RNA helicase (ddx-46) in Caenorhabditis elegans

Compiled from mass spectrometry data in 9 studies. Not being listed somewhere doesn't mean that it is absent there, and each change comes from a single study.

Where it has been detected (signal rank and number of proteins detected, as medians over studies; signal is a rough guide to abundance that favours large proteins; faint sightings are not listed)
embryo | #1100 of 1900 (1 study)
whole animal | #2000 of 5000 (3 studies, 1800 to 2000)
gonad | #1700 of 2700 (1 study)
whole organism | #2500 of 5100 (3 studies, 2300 to 3000)

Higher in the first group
day 6 vs day 0, wild type, in insoluble protein aggregates from Caenorhabditis elegans: 1.8x (n=3)